Title: Proteome of Pseudomonas putida JAG1 grown on glucose in mineral medium (rows 1–258 of 2584)

Pseudomonas putida JAG1 is a derivative of the soil bacterium P. putida KT2440 that carries chromosomally integrated rhlA, rhlB and rhlC genes from P. aeruginosa, which let it make mono- and di-rhamnolipid biosurfactants. The cells here were grown in M9 mineral salt medium with glucose as the only carbon source and harvested in exponential growth. In P. putida, glucose is broken down mainly through the Entner-Doudoroff pathway, which is part of a cyclic network with the Embden-Meyerhof-Parnas and pentose phosphate pathways.

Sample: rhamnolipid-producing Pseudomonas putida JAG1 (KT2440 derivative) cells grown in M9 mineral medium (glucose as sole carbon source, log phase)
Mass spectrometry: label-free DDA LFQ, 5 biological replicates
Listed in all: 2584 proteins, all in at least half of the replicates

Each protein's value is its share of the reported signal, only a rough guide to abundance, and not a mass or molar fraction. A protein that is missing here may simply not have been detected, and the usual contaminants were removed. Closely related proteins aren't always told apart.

1. tufA, Elongation factor Tu-A [Q88QP8] [1.5%]
2. oprH, Outer membrane protein H1 [Q88NM2] [0.96%]
3. sucC, Succinate--CoA ligase [ADP-forming] subunit beta [Q88FB2] [0.93%]
4. rplL, Large ribosomal subunit protein bL12 [P0A157] [0.9%]
5. sucD, Succinate--CoA ligase [Q88FB3] [0.83%]
6. tufB, Elongation factor Tu-B [Q88QN7] [0.79%]
7. rplE, Large ribosomal subunit protein uL5 [Q88QM3] [0.78%]
8. groEL, Chaperonin GroEL [Q88N55] [0.73%]
9. rplA, Large ribosomal subunit protein uL1 [Q88QP4] [0.72%]
10. rpsD, Small ribosomal subunit protein uS4 [Q88QL2] [0.7%]
11. rpsG, Small ribosomal subunit protein uS7 [Q88QN9] [0.69%]
12. rpsI, Small ribosomal subunit protein uS9 [Q88N96] [0.68%]
13. rplJ, Large ribosomal subunit protein uL10 [Q88QP3] [0.65%]
14. rplC, Large ribosomal subunit protein uL3 [Q88QN5] [0.63%]
15. rplI, Large ribosomal subunit protein bL9 [Q88DF1] [0.63%]
16. rpsP, Small ribosomal subunit protein bS16 [Q88MV6] [0.63%]
17. tsf, Elongation factor Ts [Q88MH9] [0.62%]
18. sodB, Superoxide dismutase [Fe] [Q88PD5] [0.62%]
19. rpsA, 30S ribosomal protein S1 [Q88M03] [0.58%]
20. rpsC, Small ribosomal subunit protein uS3 [Q88QM9] [0.58%]
21. tsaA, Alkyl hydroperoxide reductase C [Q88NW9] [0.58%]
22. rplK, Large ribosomal subunit protein uL11 [Q88QP5] [0.57%]
23. rplF, Large ribosomal subunit protein uL6 [Q88QM0] [0.54%]
24. rplO, Large ribosomal subunit protein uL15 [Q88QL6] [0.53%]
25. ndk, Nucleoside diphosphate kinase [Q88PK1] [0.52%]
26. rpsB, Small ribosomal subunit protein uS2 [Q88MI0] [0.51%]
27. rpsR, Small ribosomal subunit protein bS18 [Q88DE9] [0.51%]
28. rplY, Large ribosomal subunit protein bL25 [Q88PX7] [0.5%]
29. atpD, ATP synthase subunit beta [Q88BX4] [0.5%]
30. fusA, Elongation factor G 1 [Q88QN8] [0.49%]
31. rpsE, Small ribosomal subunit protein uS5 [Q88QL8] [0.49%]
32. rplB, Large ribosomal subunit protein uL2 [Q88QN2] [0.49%]
33. rplQ, Large ribosomal subunit protein bL17 [Q88QL0] [0.48%]
34. rpsH, Small ribosomal subunit protein uS8 [Q88QM1] [0.46%]
35. rplM, Large ribosomal subunit protein uL13 [Q88N97] [0.46%]
36. PP_4771, Uncharacterized protein [Q88DQ2] [0.45%]
37. rpsJ, Small ribosomal subunit protein uS10 [Q88QN6] [0.45%]
38. atpA, ATP synthase subunit alpha [Q88BX2] [0.45%]
39. rplP, Large ribosomal subunit protein uL16 [Q88QM8] [0.44%]
40. lpdG, Dihydrolipoyl dehydrogenase [Q88FB1] [0.44%]
41. rplD, Large ribosomal subunit protein uL4 [Q88QN4] [0.44%]
42. rpsM, Small ribosomal subunit protein uS13 [Q88QL3] [0.44%]
43. rpsK, Small ribosomal subunit protein uS11 [P59374] [0.43%]
44. rplS, Large ribosomal subunit protein bL19 [Q88MV3] [0.43%]
45. rplV, Large ribosomal subunit protein uL22 [Q88QN0] [0.43%]
46. rplN, Large ribosomal subunit protein uL14 [Q88QM5] [0.42%]
47. rplU, Large ribosomal subunit protein bL21 [Q88Q10] [0.42%]
48. rpsF, Small ribosomal subunit protein bS6 [Q88DE8] [0.41%]
49. sucB, Dihydrolipoyllysine-residue succinyltransferase component of 2-oxoglutarate dehydrogenase complex [Q88FB0] [0.41%]
50. rpsL, Small ribosomal subunit protein uS12 [Q88QP0] [0.41%]
51. proC, Pyrroline-5-carboxylate reductase [Q88GE6] [0.39%]
52. gltI, Glutamate / aspartate ABC transporter-periplasmic binding protein [Q88NY2] [0.38%]
53. eda, 2-dehydro-3-deoxy-phosphogluconate aldolase [Q88P29] [0.38%]
54. gtsA, Mannose/glucose ABC transporter, glucose-binding periplasmic protein [Q88P38] [0.37%]
55. rplW, Large ribosomal subunit protein uL23 [Q88QN3] [0.36%]
56. rplX, Large ribosomal subunit protein uL24 [Q88QM4] [0.35%]
57. rpmA, Large ribosomal subunit protein bL27 [Q88Q09] [0.35%]
58. fliC, Flagellin [Q88ES5] [0.35%]
59. hupB, DNA binding regulator, beta subunit B [Q88KI7] [0.35%]
60. oprB-I, Carbohydrate-selective porin [Q88P34] [0.35%]
61. rpsN, Small ribosomal subunit protein uS14 [Q88QM2] [0.35%]
62. dnaK, Chaperone protein DnaK [Q88DU2] [0.34%]
63. sdhB, Succinate dehydrogenase iron-sulfur subunit [Q88FA8] [0.34%]
64. rpsU, Small ribosomal subunit protein bS21 [P0A165] [0.33%]
65. ttgA, Probable efflux pump periplasmic linker TtgA [Q88N30] [0.33%]
66. rpmB, Large ribosomal subunit protein bL28 [Q88C99] [0.33%]
67. rplR, Large ribosomal subunit protein uL18 [Q88QL9] [0.32%]
68. rplT, Large ribosomal subunit protein bL20 [Q88K24] [0.29%]
69. maeB, Malic enzyme B [Q88CU5] [0.29%]
70. groES, Co-chaperonin GroES [Q88N56] [0.29%]
71. pgl, 6-phosphogluconolactonase [Q88P30] [0.28%]
72. aldB-I, Aldehyde dehydrogenase [Q88QE9] [0.28%]
73. PP_0913, Imelysin-like domain-containing protein [Q88PD7] [0.28%]
74. tig, Trigger factor [Q88KJ1] [0.28%]
75. aceF, Acetyltransferase component of pyruvate dehydrogenase complex [Q88QZ6] [0.27%]
76. rpoA, DNA-directed RNA polymerase subunit alpha [Q88QL1] [0.27%]
77. PP_3089, Type VI secretion system effector, Hcp1 family [Q88IB0] [0.27%]
78. rpsS, Small ribosomal subunit protein uS19 [Q88QN1] [0.26%]
79. arcB, Ornithine carbamoyltransferase, catabolic [Q88P53] [0.26%]
80. idh, Isocitrate dehydrogenase [Q88FS1] [0.26%]
81. serA, D-3-phosphoglycerate dehydrogenase [Q88CM5] [0.26%]
82. etfA, Electron transfer flavoprotein subunit alpha [Q88F97] [0.26%]
83. gtsD, Mannose/glucose ABC transporter-ATP binding subunit [Q88P35] [0.25%]
84. ansB, Glutaminase-asparaginase [Q88K39] [0.25%]
85. gapB, Glyceraldehyde-3-phosphate dehydrogenase [Q88KZ0] [0.25%]
86. oprD, Basic-amino-acid specific porin OprD [Q88NK1] [0.24%]
87. aceE, Pyruvate dehydrogenase E1 component [Q88QZ5] [0.24%]
88. ppiB, Peptidyl-prolyl cis-trans isomerase [Q88IU6] [0.24%]
89. nusG, Transcription termination/antitermination protein NusG [Q88QP6] [0.24%]
90. pnp, Polyribonucleotide nucleotidyltransferase [Q88DW0] [0.24%]
91. capB, Cold shock protein CapB [Q88NV5] [0.24%]
92. pycB, Pyruvate carboxylase subunit B [Q88C37] [0.23%]
93. leuB, 3-isopropylmalate dehydrogenase [Q88LE5] [0.23%]
94. etfB, Electron transfer flavoprotein subunit beta [Q88F96] [0.23%]
95. rpsQ, Small ribosomal subunit protein uS17 [Q88QM6] [0.23%]
96. glyA2, Serine hydroxymethyltransferase 2 [Q88Q27] [0.23%]
97. hisZ, ATP phosphoribosyltransferase regulatory subunit [Q88DD7] [0.23%]
98. PP_5329, Phosphate-binding protein [Q88C54] [0.22%]
99. argG, Argininosuccinate synthase [P59604] [0.22%]
100. sucA, oxoglutarate dehydrogenase (succinyl-transferring) [Q88FA9] [0.22%]
101. PP_1366, Transcriptional regulator MvaT, P16 subunit [Q88N50] [0.22%]
102. ahcY, Adenosylhomocysteinase [A0A140FWS3] [0.22%]
103. cynT, Carbonic anhydrase [Q88RM9] [0.21%]
104. rpoB, DNA-directed RNA polymerase subunit beta [Q88QP2] [0.21%]
105. gapA, Glyceraldehyde-3-phosphate dehydrogenase [Q88P44] [0.21%]
106. acnB, Aconitate hydratase B [Q88KF1] [0.21%]
107. cbcX, Choline / betaine / carnitine ABC transporter-substrate binding protein [Q88R38] [0.21%]
108. cspA-II, Nucleic acid cold-shock chaperone [Q88K29] [0.21%]
109. gnuK, Gluconokinase [Q88HE4] [0.21%]
110. fba, Fructose-1,6-bisphosphate aldolase [Q88D67] [0.2%]
111. aldB-II, Aldehyde dehydrogenase [Q88JG9] [0.2%]
112. pedE, Quinoprotein alcohol dehydrogenase PedE [Q88JH5] [0.2%]
113. eno, Enolase [Q88MF9] [0.2%]
114. efp, Elongation factor P [Q88LS0] [0.2%]
115. adk, Adenylate kinase [P0A136] [0.2%]
116. PP_0134, BON domain-containing protein [Q88RJ5] [0.19%]
117. ilvE, Branched-chain-amino-acid aminotransferase [Q88H54] [0.19%]
118. accB, Biotin carboxyl carrier protein of acetyl-CoA carboxylase [Q88QD5] [0.19%]
119. livK, Branched-chain amino acids ABC transporter-periplasmic leucine binding subunit [Q88NR4] [0.19%]
120. metK, S-adenosylmethionine synthase [Q88D60] [0.19%]
121. rpoC, DNA-directed RNA polymerase subunit beta' [Q88QP1] [0.18%]
122. PP_4870, Azurin [Q88DF5] [0.18%]
123. acpP, Acyl carrier protein [Q88LL5] [0.18%]
124. rpmD, Large ribosomal subunit protein uL30 [Q88QL7] [0.18%]
125. sdhA, Succinate dehydrogenase flavoprotein subunit [Q88FA7] [0.18%]
126. clpP, ATP-dependent Clp protease proteolytic subunit [Q88KJ0] [0.18%]
127. arcA, Arginine deiminase [Q88P52] [0.17%]
128. PP_5491, Zinc chelation protein SecC [A0A140FW45] [0.17%]
129. gltA, Citrate synthase [Q88FA4] [0.17%]
130. htpG, Chaperone protein HtpG [Q88FB9] [0.17%]
131. rpmE, Large ribosomal subunit protein bL31 [Q88CU3] [0.17%]
132. syrB, Syringomycin biosynthesis enzyme 2 [Q88GE1] [0.17%]
133. davT, 5-aminovalerate aminotransferase DavT [Q88RB9] [0.17%]
134. acsA2, Acetyl-coenzyme A synthetase 2 [Q88DW6] [0.17%]
135. ttgC, Probable efflux pump outer membrane protein TtgC [Q88N32] [0.17%]
136. accC, Biotin carboxylase [Q88QD6] [0.16%]
137. iscS, Cysteine desulfurase IscS [Q88PK8] [0.16%]
138. PP_4473, Aspartate kinase [Q88EI9] [0.16%]
139. trxA, Thioredoxin [Q88CG6] [0.16%]
140. ygaU, Regulator of murein cross-linking [Q88R76] [0.16%]
141. ridA, Aminoacrylate/iminopropionate hydrolase/deaminase [Q88C80] [0.16%]
142. purA, Adenylosuccinate synthetase [Q88DD8] [0.16%]
143. ptxD, Phosphonate dehydrogenase [Q88HI1] [0.16%]
144. PP_1157, Acetolactate synthase [Q877U6] [0.16%]
145. gpmI, 2,3-bisphosphoglycerate-independent phosphoglycerate mutase [Q88CX4] [0.16%]
146. rpsO, Small ribosomal subunit protein uS15 [Q88DV9] [0.16%]
147. rhlC, Rhamnosyltransferase 2 [Q9I4K5] [0.15%]
148. fabG, 3-oxoacyl-[acyl-carrier-protein] reductase [Q88LL6] [0.15%]
149. PP_4981, UPF0312 protein PP_4981 [Q88D47] [0.15%]
150. nudJ, Phosphatase NudJ [Q88FS0] [0.14%]
151. atpF, ATP synthase subunit b [Q88BX0] [0.14%]
152. infB, Translation initiation factor IF-2 [Q88DV7] [0.14%]
153. ohr, Organic hydroperoxide resistance protein [Q88LR9] [0.14%]
154. spuD, Spermidine/putrescine ABC transporter-periplasmic subunit [Q88CJ9] [0.14%]
155. galU, UTP--glucose-1-phosphate uridylyltransferase [Q88GA4] [0.14%]
156. PP_0897, Fumarate hydratase class I [Q88PF3] [0.14%]
157. icd, Isocitrate dehydrogenase [Q88FS2] [0.14%]
158. slyB, Outer membrane lipoprotein [Q88NS3] [0.14%]
159. atpG, ATP synthase gamma chain [Q88BX3] [0.14%]
160. ppsA, Phosphoenolpyruvate synthase [Q88L53] [0.14%]
161. fabV, Enoyl-[acyl-carrier-protein] reductase [NADH] [Q88E33] [0.14%]
162. secB, Protein-export protein SecB [Q88CX7] [0.13%]
163. pykA, Pyruvate kinase [Q88N54] [0.13%]
164. edd, Phosphogluconate dehydratase [Q88P43] [0.13%]
165. cyoA, Ubiquinol oxidase subunit 2 [Q88PN7] [0.13%]
166. argB, Acetylglutamate kinase [P59300] [0.13%]
167. pycA, Pyruvate carboxylase subunit A [Q88C36] [0.13%]
168. fabB, 3-oxoacyl-[acyl-carrier-protein] synthase 1 [Q88FC3] [0.13%]
169. PP_5007, Polyhydroxyalkanoate granule-associated protein GA2 [Q88D21] [0.13%]
170. PP_3781, Oxygen-independent Coproporphyrinogen III oxidase family protein [Q88GE3] [0.13%]
171. rpmF, Large ribosomal subunit protein bL32 [Q88LL9] [0.13%]
172. purM, Phosphoribosylformylglycinamidine cyclo-ligase [Q88MA9] [0.13%]
173. guaB, Inosine-5-monophosphate dehydrogenase [Q88P22] [0.12%]
174. PP_0753, Lipoprotein [Q88PU5] [0.12%]
175. PP_1121, OmpA family protein [Q88NT3] [0.12%]
176. glnK, Activator of NRII(GlnL/NtrB) phosphatase [Q88CE7] [0.12%]
177. tyrB, Aminotransferase [Q88LG1] [0.12%]
178. purB, Adenylosuccinate lyase [Q88FR7] [0.12%]
179. gntT, D-gluconate transporter [Q88HE3] [0.12%]
180. atpC, ATP synthase epsilon chain [Q88BX5] [0.11%]
181. frr, Ribosome-recycling factor [Q88MH7] [0.11%]
182. zwfA, Glucose-6-phosphate 1-dehydrogenase [Q88P31] [0.11%]
183. hinT, Aminoacyl-adenylate hydrolase/purine nucleoside phosphoramidase [Q88QR0] [0.11%]
184. rfbA, Glucose-1-phosphate thymidylyltransferase [Q88LZ3] [0.11%]
185. tolC, Agglutination protein [Q88EE6] [0.11%]
186. rhlE, ATP-dependent RNA helicase RhlE [Q88D48] [0.11%]
187. PP_1600, Skp-like protein [Q88MH1] [0.11%]
188. PP_3784, Chorismatase FkbO/Hyg5-like N-terminal domain-containing protein [Q88GE0] [0.11%]
189. rhlA, 3-(3-hydroxydecanoyloxy)decanoate synthase [Q51559] [0.11%]
190. aspS, Aspartate--tRNA(Asp/Asn) ligase [Q88NJ4] [0.11%]
191. infC, Translation initiation factor IF-3 [Q88K26] [0.11%]
192. hisA, 1-(5-phosphoribosyl)-5-[(5-phosphoribosylamino)methylideneamino] imidazole-4-carboxamide isomerase [Q88R42] [0.11%]
193. PP_0116, Lipoprotein [Q88RL3] [0.11%]
194. yajC, Sec translocon accessory complex subunit YajC [Q88PL6] [0.11%]
195. iscU, Iron-sulfur cluster assembly scaffold protein IscU [Q88PK7] [0.11%]
196. PP_5395, N(4)-bis(aminopropyl)spermidine synthase C-terminal domain-containing protein [Q88BY9] [0.11%]
197. PP_3777, Methyltransferase domain-containing protein [Q88GE7] [0.1%]
198. trpA, Tryptophan synthase alpha chain [Q88RP7] [0.1%]
199. asd, Aspartate-semialdehyde dehydrogenase [Q88LE4] [0.1%]
200. leuA, 2-isopropylmalate synthase [Q88P28] [0.1%]
201. minC, Probable septum site-determining protein MinC [Q88M41] [0.1%]
202. oprF, Outer membrane porin F [Q88L46] [0.1%]
203. ttgB, Probable efflux pump membrane transporter TtgB [Q88N31] [0.1%]
204. fur, Ferric uptake regulation protein [Q88DT9] [0.1%]
205. rffG, dTDP-glucose 4,6-dehydratase [Q88LZ1] [0.1%]
206. PP_1791, Homocitrate synthase [Q88LY5] [0.1%]
207. dnaN, Beta sliding clamp [P0A120] [0.1%]
208. PP_0759, Peptidase M48 domain-containing protein [Q88PT9] [0.1%]
209. PP_3775, Sarcosine oxidase [Q88GE9] [0.1%]
210. PP_2217, Enoyl-CoA hydratase [Q88KS2] [0.099%]
211. carA, Carbamoyl phosphate synthase small chain [Q88DU5] [0.099%]
212. pyrG, CTP synthase [Q88MG1] [0.099%]
213. rne, Ribonuclease E [Q88LM4] [0.098%]
214. ppa, Inorganic pyrophosphatase [Q88QF6] [0.097%]
215. infA, Translation initiation factor IF-1 [P65117] [0.096%]
216. purF, Amidophosphoribosyltransferase [Q88LD5] [0.095%]
217. oprQ, Outer-membrane porin D [Q88R66] [0.094%]
218. prs, Ribose-phosphate pyrophosphokinase [Q88PX6] [0.094%]
219. nusA, Transcription termination/antitermination protein NusA [Q88DV6] [0.094%]
220. PP_1352, Nucleotide-binding protein PP_1352 [P59560] [0.094%]
221. typA, Large ribosomal subunit assembly factor BipA [Q88CY5] [0.093%]
222. gmd, GDP-mannose 4,6-dehydratase [Q88LX8] [0.092%]
223. davD, Glutarate-semialdehyde dehydrogenase [Q88RC0] [0.092%]
224. thrC, Threonine synthase [Q88MU7] [0.092%]
225. PP_0368, Acyl-CoA dehydrogenase [Q88QW6] [0.092%]
226. PP_5378, Metal-binding protein [Q88C05] [0.09%]
227. argD, Acetylornithine aminotransferase [P59319] [0.09%]
228. trpB, Tryptophan synthase beta chain [Q88RP6] [0.09%]
229. trxB, Thioredoxin reductase [Q88PR2] [0.09%]
230. yajO, 2-carboxybenzaldehyde reductase [Q88HI7] [0.09%]
231. rhlB, Rhamnosyl transferase [Q51560] [0.09%]
232. nuoC, NADH-quinone oxidoreductase subunit C/D [Q88FH5] [0.089%]
233. slyD, Peptidyl-prolyl cis-trans isomerase [Q88PS2] [0.089%]
234. phhB, Pterin-4-alpha-carbinolamine dehydratase [Q88EH2] [0.089%]
235. proS, Proline--tRNA ligase [Q88NK2] [0.088%]
236. artJ, L-arginine ABC transporter-periplasmic binding subunit [Q88R52] [0.088%]
237. aroF-I, Phospho-2-dehydro-3-deoxyheptonate aldolase [Q88KG6] [0.087%]
238. mreB, Cell shape-determining protein MreB [Q88PB7] [0.087%]
239. hslU, ATP-dependent protease ATPase subunit HslU [Q88D27] [0.086%]
240. alaS, Alanine--tRNA ligase [Q88EI8] [0.085%]
241. pgk, Phosphoglycerate kinase [Q88D64] [0.084%]
242. dapB, 4-hydroxy-tetrahydrodipicolinate reductase [Q88DU4] [0.084%]
243. dapA, 4-hydroxy-tetrahydrodipicolinate synthase [Q88NH2] [0.084%]
244. rpoD, RNA polymerase sigma factor RpoD [Q88QU7] [0.084%]
245. ileS, Isoleucine--tRNA ligase [Q88Q92] [0.083%]
246. ilvH, Acetolactate synthase small subunit [Q88DY9] [0.083%]
247. ychF, Ribosome-binding ATPase YchF [Q88PX9] [0.083%]
248. fklB-II, Peptidyl-prolyl cis-trans isomerase [Q88M60] [0.082%]
249. accD, Acetyl-coenzyme A carboxylase carboxyl transferase subunit beta [Q88LD9] [0.082%]
250. PP_5737, Uncharacterized protein [A0A140FWU0] [0.081%]
251. clpX, ATP-dependent Clp protease ATP-binding subunit ClpX [Q88KI9] [0.081%]
252. rpoS, RNA polymerase sigma factor RpoS [Q88ME8] [0.081%]
253. grpE, Protein GrpE [Q88DU1] [0.081%]
254. fpr-I, ferredoxin--NADP(+) reductase [Q88MD5] [0.08%]
255. atpH, ATP synthase subunit delta [Q88BX1] [0.08%]
256. dacA, serine-type D-Ala-D-Ala carboxypeptidase [Q88DM2] [0.08%]
257. dksA, RNA polymerase-binding transcription factor DksA [Q88DX5] [0.079%]
258. tktA, Transketolase [Q88D62] [0.079%]

The top of the list is the translation machinery of a fast-growing bacterium: elongation factors Tu, Ts and G, dozens of ribosomal proteins, and the chaperonin GroEL. The abundant outer membrane protein OprH, both succinyl-CoA synthetase subunits, and the oxidative-stress enzymes SodB and AhpC (TsaA) also rank high.